Title: CELE_F56A8.3 – Disease resistance R13L4/SHOC-2-like LRR domain-containing protein in Caenorhabditis elegans

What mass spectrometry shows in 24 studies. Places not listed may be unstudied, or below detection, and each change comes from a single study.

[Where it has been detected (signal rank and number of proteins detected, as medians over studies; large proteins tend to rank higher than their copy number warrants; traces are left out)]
  young adult; rank 720 of 4900 (3 studies, 690 to 750)
  whole body; rank 890 of 5100 (4 studies, 710 to 1400)
  L4 larva; rank 540 of 1700 (1 study)
  larva; rank 830 of 3300 (1 study)
  adult worm; rank 660 of 2100 (1 study)
  whole organism; rank 1000 of 3800 (5 studies, 580 to 2100)
  intestine; rank 780 of 2100 (1 study)
  gonad; rank 980 of 2500 (1 study)
  dauer larva; rank 1100 of 3100 (1 study)
  whole animal; rank 1400 of 4700 (4 studies, 1100 to 1800)
  embryo; rank 940 of 1900 (1 study)

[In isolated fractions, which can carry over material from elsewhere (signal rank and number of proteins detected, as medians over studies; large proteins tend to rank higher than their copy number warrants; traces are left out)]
  whole animal, polysomes; rank 480 of 2900 (1 study)
  whole-animal lysate, insoluble fraction; rank 640 of 2700 (1 study)

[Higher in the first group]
  whole adult C. elegans worms; day 15 vs day 1 of adulthood, wild type: 1.6x (n=4)

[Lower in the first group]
  single whole adult Caenorhabditis elegans worms; adult day 5 vs adult day 1: 1.6x (n=11)
  whole L1 larvae of Caenorhabditis elegans lin-52(n771) mutants; UV-B (60 mJ/cm2, 6 h) vs mock treatment: 1.8x (n=5)
  soluble fraction of lysate from non-synchronized hsp-17 deletion Caenorhabditis elegans heated at 37 °C; added Sip1 vs no added chaperone: 1.5x (n=4)
  whole 4-day-old adult Caenorhabditis elegans EG1285 unc-47p::GFP GABAergic reporter worms; 200 µg/mL silica nanoparticles vs water mock control: 1.9x (n=6)

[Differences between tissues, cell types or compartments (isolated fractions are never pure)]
  Caenorhabditis elegans; gonad vs intestine, single-worm tissue: 1.8x lower (n=6)
  Caenorhabditis elegans; gonad vs intestine, tissue pooled from five worms: 1.7x lower (n=4)